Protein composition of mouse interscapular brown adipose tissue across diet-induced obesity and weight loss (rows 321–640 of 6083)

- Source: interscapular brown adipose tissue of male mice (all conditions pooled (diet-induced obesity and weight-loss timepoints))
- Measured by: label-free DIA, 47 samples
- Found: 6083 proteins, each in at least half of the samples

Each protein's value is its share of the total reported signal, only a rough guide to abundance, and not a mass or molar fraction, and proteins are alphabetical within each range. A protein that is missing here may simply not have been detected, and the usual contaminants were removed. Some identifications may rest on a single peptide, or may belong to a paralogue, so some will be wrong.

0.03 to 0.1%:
gene	accession	name
Acadsb	Q9DBL1	Short/branched chain specific acyl-CoA dehydrogenase, mitochondrial
Aco1	P28271	Cytoplasmic aconitate hydratase
Acot11	Q8VHQ9	Acyl-coenzyme A thioesterase 11
Acot2	Q9QYR9	Acyl-coenzyme A thioesterase 2, mitochondrial
Acsf2	Q8VCW8	Medium-chain acyl-CoA ligase ACSF2, mitochondrial
Acsl5	Q8JZR0	Long-chain-fatty-acid--CoA ligase 5
Acss2	Q9QXG4	Acetyl-coenzyme A synthetase, cytoplasmic
Actn4	P57780	Alpha-actinin-4
Acyp2	P56375	Acylphosphatase-2
Adh1	P00329	Alcohol dehydrogenase 1
Agpat3	Q9D517	1-acyl-sn-glycerol-3-phosphate acyltransferase gamma
Ahcyl2	Q68FL4	Putative adenosylhomocysteinase 3
Akr1a1	Q9JII6	Aldo-keto reductase family 1 member A1
Akr1b1	P45376	Aldo-keto reductase family 1 member B1
Aldh4a1	Q8CHT0	Delta-1-pyrroline-5-carboxylate dehydrogenase, mitochondrial
Aldh9a1	Q9JLJ2	4-trimethylaminobutyraldehyde dehydrogenase
Apool	Q78IK4	MICOS complex subunit Mic27
Atic	Q9CWJ9	Bifunctional purine biosynthesis protein ATIC
Atp1a3	Q6PIC6	Sodium/potassium-transporting ATPase subunit alpha-3
Atp5me	Q06185	ATP synthase F(0) complex subunit e, mitochondrial
Atp5mk	Q78IK2	ATP synthase F(0) complex subunit k, mitochondrial
Atp5pb	Q9CQQ7	ATP synthase peripheral stalk subunit b, mitochondrial
Bcat2	O35855	Branched-chain-amino-acid aminotransferase, mitochondrial
Bcl2l13	P59017	Bcl-2-like protein 13
Bgn	P28653	Biglycan
C1qbp	O35658	Complement component 1 Q subcomponent-binding protein, mitochondrial
Cat	P24270	Catalase
Cbr4	Q91VT4	3-oxoacyl-[acyl-carrier-protein] reductase
Cfl1	P18760	Cofilin-1
Cltc	Q68FD5	Clathrin heavy chain 1
Cmpk1	Q9DBP5	UMP-CMP kinase
Coasy	Q9DBL7	Bifunctional coenzyme A synthase
Comt	O88587	Catechol O-methyltransferase
Cox7a2	P48771	Cytochrome c oxidase subunit 7A2, mitochondrial
Cyb5a	P56395	Cytochrome b5
Cyb5b	Q9CQX2	Cytochrome b5 type B
Cyb5r3	Q9DCN2	NADH-cytochrome b5 reductase 3
Ddt	O35215	D-dopachrome decarboxylase
Dhrs4	Q99LB2	Dehydrogenase/reductase SDR family member 4
Dhrs7b	Q99J47	Dehydrogenase/reductase SDR family member 7B
Dpysl2	O08553	Dihydropyrimidinase-related protein 2
Eci2	Q9WUR2	Enoyl-CoA delta isomerase 2
Eif4b	Q8BGD9	Eukaryotic translation initiation factor 4B
Eif5a	P63242	Eukaryotic translation initiation factor 5A-1
Ephx2	P34914	Bifunctional epoxide hydrolase 2
Fabp5	Q05816	Fatty acid-binding protein 5
Fbn1	Q61554	Fibrillin-1
Fga	E9PV24	Fibrinogen alpha chain
Fhl1	P97447	Four and a half LIM domains protein 1
Fkbp1a	P26883	Peptidyl-prolyl cis-trans isomerase FKBP1A
Fmo1	P50285	Flavin-containing monooxygenase 1
Gdi2	Q61598	Rab GDP dissociation inhibitor beta
Grhpr	Q91Z53	Glyoxylate reductase/hydroxypyruvate reductase
Gsto1	O09131	Glutathione S-transferase omega-1
Hint1	P70349	Adenosine 5'-monophosphoramidase HINT1
Hint2	Q9D0S9	Adenosine 5'-monophosphoramidase HINT2
Hnrnpk	P61979	Heterogeneous nuclear ribonucleoprotein K
Hsd17b4	P51660	Peroxisomal multifunctional enzyme type 2
Hsdl2	Q2TPA8	Hydroxysteroid dehydrogenase-like protein 2
Hsp90aa1	P07901	Heat shock protein HSP 90-alpha
Hspg2	Q05793	Basement membrane-specific heparan sulfate proteoglycan core protein
Isoc2a	P85094	Isochorismatase domain-containing protein 2A
Lmna	P48678	Prelamin-A/C
Lonp1	Q8CGK3	Lon protease homolog, mitochondrial
Lrpprc	Q6PB66	Leucine-rich PPR motif-containing protein, mitochondrial
Lypla1	P97823	Acyl-protein thioesterase 1
Macrod1	Q922B1	ADP-ribose glycohydrolase MACROD1
Mccc1	Q99MR8	Methylcrotonoyl-CoA carboxylase subunit alpha, mitochondrial
Mccc2	Q3ULD5	Methylcrotonoyl-CoA carboxylase beta chain, mitochondrial
Mgll	O35678	Monoglyceride lipase
Mmut	P16332	Methylmalonyl-CoA mutase, mitochondrial
Mrpl12	Q9DB15	Large ribosomal subunit protein bL12m
Mtfp1	Q9CRB8	Mitochondrial fission process protein 1
Mtnd4	P03911	NADH-ubiquinone oxidoreductase chain 4
Myl6	Q60605	Myosin light polypeptide 6
Myo1c	Q9WTI7	Unconventional myosin-Ic
Nampt	Q99KQ4	Nicotinamide phosphoribosyltransferase
Ndrg2	Q9QYG0	Protein NDRG2
Ndufb11	O09111	NADH dehydrogenase [ubiquinone] 1 beta subcomplex subunit 11, mitochondrial
Ndufb2	Q9CPU2	NADH dehydrogenase [ubiquinone] 1 beta subcomplex subunit 2, mitochondrial
Ndufb5	Q9CQH3	NADH dehydrogenase [ubiquinone] 1 beta subcomplex subunit 5, mitochondrial
Ndufb7	Q9CR61	NADH dehydrogenase [ubiquinone] 1 beta subcomplex subunit 7
Ndufc2	Q9CQ54	NADH dehydrogenase [ubiquinone] 1 subunit C2
Ndufs5	Q99LY9	NADH dehydrogenase [ubiquinone] iron-sulfur protein 5
Ndufs7	Q9DC70	NADH dehydrogenase [ubiquinone] iron-sulfur protein 7, mitochondrial
Ndufv2	Q9D6J6	NADH dehydrogenase [ubiquinone] flavoprotein 2, mitochondrial
Ndufv3	Q8BK30	NADH dehydrogenase [ubiquinone] flavoprotein 3, mitochondrial
Nipsnap2	O55126	Protein NipSnap homolog 2
Nme1	P15532	Nucleoside diphosphate kinase A
Nup85	Q8R480	Nuclear pore complex protein Nup85
Ogn	Q62000	Mimecan
Park7	Q99LX0	Parkinson disease protein 7 homolog
Pcbd2	Q9CZL5	Pterin-4-alpha-carbinolamine dehydratase 2
Pdia6	Q922R8	Protein disulfide-isomerase A6
Pdk2	Q9JK42	[Pyruvate dehydrogenase (acetyl-transferring)] kinase isozyme 2, mitochondrial
Pnpla2	Q8BJ56	Patatin-like phospholipase domain-containing protein 2
Ppp2cb/Ppp2ca	P62715	Serine/threonine-protein phosphatase 2A catalytic subunit beta isoform
Ppp2r1a	Q76MZ3	Serine/threonine-protein phosphatase 2A 65 kDa regulatory subunit A alpha isoform
Prkaca	P05132	cAMP-dependent protein kinase catalytic subunit alpha
Ptgr3	Q8BGC4	Prostaglandin reductase-3
Ptms	Q9D0J8	Parathymosin
Pygb	Q8CI94	Glycogen phosphorylase, brain form
Pzp	Q61838	Pregnancy zone protein
Q91V76	Q91V76	Ester hydrolase C11orf54 homolog
Qdpr	Q8BVI4	Dihydropteridine reductase
Rab18	P35293	Ras-related protein Rab-18
Rab1a	P62821	Ras-related protein Rab-1A
Rab7a	P51150	Ras-related protein Rab-7a
Ran	P62827	GTP-binding nuclear protein Ran
Rap1a	P62835	Ras-related protein Rap-1A
Rpl15	Q9CZM2	Large ribosomal subunit protein eL15
Rpl18	P35980	Large ribosomal subunit protein eL18
Rpl22	P67984	Large ribosomal subunit protein eL22
Rpl31	P62900	Large ribosomal subunit protein eL31
Rpl4	Q9D8E6	Large ribosomal subunit protein uL4
Rplp0	P14869	Large ribosomal subunit protein uL10
Rplp1	P47955	Large ribosomal subunit protein P1
Rps10	P63325	Small ribosomal subunit protein eS10
Rps13	P62301	Small ribosomal subunit protein uS15
Rps15a	P62245	Small ribosomal subunit protein uS8
Rps19	Q9CZX8	Small ribosomal subunit protein eS19
Rps2	P25444	Small ribosomal subunit protein uS5
Rps25	P62852	Small ribosomal subunit protein eS25
Rps28	P62858	Small ribosomal subunit protein eS28
Rps6	P62754	Small ribosomal subunit protein eS6
Rps7	P62082	Small ribosomal subunit protein eS7
Rps8	P62242	Small ribosomal subunit protein eS8
Rps9	Q6ZWN5	Small ribosomal subunit protein uS4
S100a13	P97352	Protein S100-A13
Scp2	P32020	Sterol carrier protein 2
Sdhd	Q9CXV1	Succinate dehydrogenase [ubiquinone] cytochrome b small subunit, mitochondrial
Selenbp1	P17563	Methanethiol oxidase
Sfpq	Q8VIJ6	Splicing factor, proline- and glutamine-rich
Sfxn1	Q99JR1	Sideroflexin-1
Slc16a1	P53986	Monocarboxylate transporter 1
Slc25a35	Q5SWT3	Solute carrier family 25 member 35
Sptan1	P16546	Spectrin alpha chain, non-erythrocytic 1
Sptbn1	Q62261	Spectrin beta chain, non-erythrocytic 1
Tgm2	P21981	Protein-glutamine gamma-glutamyltransferase 2
Timm44	O35857	Mitochondrial import inner membrane translocase subunit TIM44
Tpm1	P58771	Tropomyosin alpha-1 chain
Trap1	Q9CQN1	Heat shock protein 75 kDa, mitochondrial
Tspo	P50637	Translocator protein
Ube2n	P61089	Ubiquitin-conjugating enzyme E2 N
Ugp2	Q91ZJ5	UTP--glucose-1-phosphate uridylyltransferase
Ywhaq	P68254	14-3-3 protein theta

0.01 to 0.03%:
gene name	protein id	protein
Abcd3	P55096	ATP-binding cassette sub-family D member 3
Abhd5	Q9DBL9	1-acylglycerol-3-phosphate O-acyltransferase ABHD5
Acad8	Q9D7B6	Isobutyryl-CoA dehydrogenase, mitochondrial
Acad9	Q8JZN5	Complex I assembly factor ACAD9, mitochondrial
Acot9	Q9R0X4	Acyl-coenzyme A thioesterase 9, mitochondrial
Acss1	Q99NB1	Acetyl-coenzyme A synthetase 2-like, mitochondrial
Acss3	Q14DH7	Acyl-CoA synthetase short-chain family member 3, mitochondrial
Adhfe1	Q8R0N6	Hydroxyacid-oxoacid transhydrogenase, mitochondrial
Adipoq	Q60994	Adiponectin
Adissp	Q9D1K7	Adipose-secreted signaling protein
Afg3l2	Q8JZQ2	Mitochondrial inner membrane m-AAA protease component AFG3L2
Aifm2	Q8BUE4	Ferroptosis suppressor protein 1
Alad	P10518	Delta-aminolevulinic acid dehydratase
Aldh1a7	O35945	Aldehyde dehydrogenase, cytosolic 1
Apoa4	P06728	Apolipoprotein A-IV
Arf4	P61750	ADP-ribosylation factor 4
Arpc4	P59999	Actin-related protein 2/3 complex subunit 4
Atad3a	Q925I1	ATPase family AAA domain-containing protein 3A
Atp2a2	O55143	Sarcoplasmic/endoplasmic reticulum calcium ATPase 2
Atp5f1d	Q9D3D9	ATP synthase F(1) complex subunit delta, mitochondrial
Atp6v1a	P50516	V-type proton ATPase catalytic subunit A
Atp6v1b2	P62814	V-type proton ATPase subunit B, brain isoform
Auh	Q9JLZ3	Methylglutaconyl-CoA hydratase, mitochondrial
Bckdhb	Q6P3A8	2-oxoisovalerate dehydrogenase subunit beta, mitochondrial
Bphl	Q8R164	Serine hydrolase BPHL
Ca2	P00920	Carbonic anhydrase 2
Ca4	Q64444	Carbonic anhydrase 4
Calr	P14211	Calreticulin
Capza1	P47753	F-actin-capping protein subunit alpha-1
Carhsp1	Q9CR86	Calcium-regulated heat stable protein 1
Casq1	O09165	Calsequestrin-1
Cbr1	P48758	Carbonyl reductase [NADPH] 1
Cct2	P80314	T-complex protein 1 subunit beta
Cct3	P80318	T-complex protein 1 subunit gamma
Cct8	P42932	T-complex protein 1 subunit theta
Ces1c	P23953	Carboxylesterase 1C
Ces1f	Q91WU0	Carboxylesterase 1F
Col4a2	P08122	Collagen alpha-2(IV) chain
Coq6	Q8R1S0	Ubiquinone biosynthesis monooxygenase COQ6, mitochondrial
Csad	Q9DBE0	Cysteine sulfinic acid decarboxylase
Cstb	Q62426	Cystatin-B
Ddost	O54734	Dolichyl-diphosphooligosaccharide--protein glycosyltransferase 48 kDa subunit
Dnaja3	Q99M87	DnaJ homolog subfamily A member 3, mitochondrial
Dnpep	Q9Z2W0	Aspartyl aminopeptidase
Dscaml1	Q4VA61	Cell adhesion molecule DSCAML1
Dync1h1	Q9JHU4	Cytoplasmic dynein 1 heavy chain 1
Eef1b	O70251	Elongation factor 1-beta
Ehd1	Q9WVK4	EH domain-containing protein 1
Ehd3	Q9QXY6	EH domain-containing protein 3
Epb41l2	O70318	Band 4.1-like protein 2
Esd	Q9R0P3	S-formylglutathione hydrolase
Etfrf1	Q91V16	Electron transfer flavoprotein regulatory factor 1
Fgg	Q8VCM7	Fibrinogen gamma chain
Fkbp2	P45878	Peptidyl-prolyl cis-trans isomerase FKBP2
Fmn1	Q05860	Formin-1
Fundc2	Q9D6K8	FUN14 domain-containing protein 2
Gdi1	P50396	Rab GDP dissociation inhibitor alpha
Get3	O54984	ATPase GET3
Glo1	Q9CPU0	Lactoylglutathione lyase
Glrx3	Q9CQM9	Glutaredoxin-3
Gnai2	P08752	Guanine nucleotide-binding protein G(i) subunit alpha-2
Gnas	P63094	Guanine nucleotide-binding protein G(s) subunit alpha isoforms short
Gng12	Q9DAS9	Guanine nucleotide-binding protein G(I)/G(S)/G(O) subunit gamma-12
Got1	P05201	Aspartate aminotransferase, cytoplasmic
Gpx1	P11352	Glutathione peroxidase 1
Gpx3	P46412	Glutathione peroxidase 3
Gpx4	O70325	Phospholipid hydroperoxide glutathione peroxidase GPX4
Gsn	P13020	Gelsolin
Gys1	Q9Z1E4	Glycogen [starch] synthase, muscle
H1-5	P43276	Histone H1.5
H2az1/H2az2	P0C0S6	Histone H2A.Z
Higd1a	Q9JLR9	HIG1 domain family member 1A, mitochondrial
Hmgb1	P63158	High mobility group protein B1
Hnrnpa1	P49312	Heterogeneous nuclear ribonucleoprotein A1
Hnrnpab	Q99020	Heterogeneous nuclear ribonucleoprotein A/B
Hnrnph1	O35737	Heterogeneous nuclear ribonucleoprotein H
Hnrnpu	Q8VEK3	Heterogeneous nuclear ribonucleoprotein U
Hsp90b1	P08113	Endoplasmin
Hspa4	Q61316	Heat shock 70 kDa protein 4
Hspb1	P14602	Heat shock protein beta-1
Iars2	Q8BIJ6	Isoleucine--tRNA ligase, mitochondrial
Lama4	P97927	Laminin subunit alpha-4
Lamb1	P02469	Laminin subunit beta-1
Lamc1	P02468	Laminin subunit gamma-1
Lap3	Q9CPY7	Cytosol aminopeptidase
Lgals12	Q91VD1	Galectin-12
Lpin1	Q91ZP3	Phosphatidate phosphatase LPIN1
Mbp	P04370	Myelin basic protein
Mettl26	Q9DCS2	Methyltransferase-like 26
Mgst3	Q9CPU4	Glutathione S-transferase 3, mitochondrial
Mpz	P27573	Myelin protein P0
Msn	P26041	Moesin
mt-Co3	P00416	Cytochrome c oxidase subunit 3
mt-Nd2	P03893	NADH-ubiquinone oxidoreductase chain 2
Mtarc2	Q922Q1	Mitochondrial amidoxime reducing component 2
Mtx1	P47802	Metaxin-1
Mug1	P28665	Murinoglobulin-1
Myh11	O08638	Myosin-11
Myh8	P13542	Myosin-8
Myh9	Q8VDD5	Myosin-9
Myl6b	Q8CI43	Myosin light chain 6B
Ndufa11	Q9D8B4	NADH dehydrogenase [ubiquinone] 1 alpha subcomplex subunit 11
Ndufa3	Q9CQ91	NADH dehydrogenase [ubiquinone] 1 alpha subcomplex subunit 3
Ndufab1	Q9CR21	Acyl carrier protein, mitochondrial
Ndufb9	Q9CQJ8	NADH dehydrogenase [ubiquinone] 1 beta subcomplex subunit 9
Nid1	P10493	Nidogen-1
Nit2	Q9JHW2	Omega-amidase NIT2
Opa1	P58281	Dynamin-like GTPase OPA1, mitochondrial
Oplah	Q8K010	5-oxoprolinase
Oxct1	Q9D0K2	Succinyl-CoA:3-ketoacid coenzyme A transferase 1, mitochondrial
Pa2g4	P50580	Proliferation-associated protein 2G4
Pabpc1	P29341	Polyadenylate-binding protein 1
Pcbp1	P60335	Poly(rC)-binding protein 1
Pcyox1	Q9CQF9	Prenylcysteine oxidase 1
Pdk4	O70571	[Pyruvate dehydrogenase (acetyl-transferring)] kinase isozyme 4, mitochondrial
Pfkm	P47857	ATP-dependent 6-phosphofructokinase, muscle type
Plin4	O88492	Perilipin-4
Por	P37040	NADPH--cytochrome P450 reductase
Ppa2	Q91VM9	Inorganic pyrophosphatase 2, mitochondrial
Ppp2r5a	Q6PD03	Serine/threonine-protein phosphatase 2A 56 kDa regulatory subunit alpha isoform
Prkar2b	P31324	cAMP-dependent protein kinase type II-beta regulatory subunit
Psma1	Q9R1P4	Proteasome subunit alpha type-1
Psma3	O70435	Proteasome subunit alpha type-3
Psma4	Q9R1P0	Proteasome subunit alpha type-4
Psmb1	O09061	Proteasome subunit beta type-1
Psmb6	Q60692	Proteasome subunit beta type-6
Psmc3	O88685	26S proteasome regulatory subunit 6A
Psme1	P97371	Proteasome activator complex subunit 1
Ptges2	Q8BWM0	Prostaglandin E synthase 2
Rab1b	Q9D1G1	Ras-related protein Rab-1B
Rab5a	Q9CQD1	Ras-related protein Rab-5A
Rpl10a	P53026	Large ribosomal subunit protein uL1
Rpl12	P35979	Large ribosomal subunit protein uL11
Rpl13a	P19253	Large ribosomal subunit protein uL13
Rpl14	Q9CR57	Large ribosomal subunit protein eL14
Rpl17	Q9CPR4	Large ribosomal subunit protein uL22
Rpl19	P84099	Large ribosomal subunit protein eL19
Rpl23a	P62751	Large ribosomal subunit protein uL23
Rpl24	Q8BP67	Large ribosomal subunit protein eL24
Rpl26	P61255	Large ribosomal subunit protein uL24
Rpl27	P61358	Large ribosomal subunit protein eL27
Rpl35	Q6ZWV7	Large ribosomal subunit protein uL29
Rpl38	Q9JJI8	Large ribosomal subunit protein eL38
Rpl8	P62918	Large ribosomal subunit protein uL2
Rps12	P63323	Small ribosomal subunit protein eS12
Rps20	P60867	Small ribosomal subunit protein uS10
Rps4x	P62702	Small ribosomal subunit protein eS4
Rtn4	Q99P72	Reticulon-4
S100a10	P08207	Protein S100-A10
Sacm1l	Q9EP69	Phosphatidylinositol-3-phosphatase SAC1
Scd1	P13516	Acyl-CoA desaturase 1
Sdr39u1	Q5M8N4	Epimerase family protein SDR39U1
Serpinh1	P19324	Serpin H1
Slc25a42	Q8R0Y8	Mitochondrial coenzyme A transporter SLC25A42
Slc27a1	Q60714	Long-chain fatty acid transport protein 1
Slc2a4	P14142	Solute carrier family 2, facilitated glucose transporter member 4
Stip1	Q60864	Stress-induced-phosphoprotein 1
Syncrip	Q7TMK9	Heterogeneous nuclear ribonucleoprotein Q
Tagln	P37804	Transgelin
Thrsp	Q62264	Thyroid hormone-inducible hepatic protein
Timm50	Q9D880	Mitochondrial import inner membrane translocase subunit TIM50
Tmem205	Q91XE8	Transmembrane protein 205
Tnnt3	Q9QZ47	Troponin T, fast skeletal muscle
Tomm40	Q9QYA2	Mitochondrial import receptor subunit TOM40 homolog
Tst	P52196	Thiosulfate sulfurtransferase
Tuba4a	P68368	Tubulin alpha-4A chain
Tubb5	P99024	Tubulin beta-5 chain
Uba1	Q02053	Ubiquitin-like modifier-activating enzyme 1
Ube2v1	Q9CZY3	Ubiquitin-conjugating enzyme E2 variant 1
Usp5	P56399	Ubiquitin carboxyl-terminal hydrolase 5
Vapb	Q9QY76	Vesicle-associated membrane protein-associated protein B
Vcl	Q64727	Vinculin
Vps13c	Q8BX70	Intermembrane lipid transfer protein VPS13C
Ybx1	P62960	Y-box-binding protein 1